# I79_003749, Eukaryotic translation initiation factor 3 subunit J, Cricetulus griseus

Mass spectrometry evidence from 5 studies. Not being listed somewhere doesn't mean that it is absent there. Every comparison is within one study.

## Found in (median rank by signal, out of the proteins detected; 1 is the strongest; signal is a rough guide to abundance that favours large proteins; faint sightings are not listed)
CHO-K1 cells; rank 1400 of 4400 (3 studies, 940 to 1600)
V79 cells; rank 1000 of 2200 (1 study)
CHO-K1GS cells; rank 2400 of 4700 (1 study)

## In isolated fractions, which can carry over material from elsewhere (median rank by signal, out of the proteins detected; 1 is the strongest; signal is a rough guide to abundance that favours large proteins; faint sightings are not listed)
CHO cells, subcellular fractions pooled; rank 1100 of 4600 (1 study)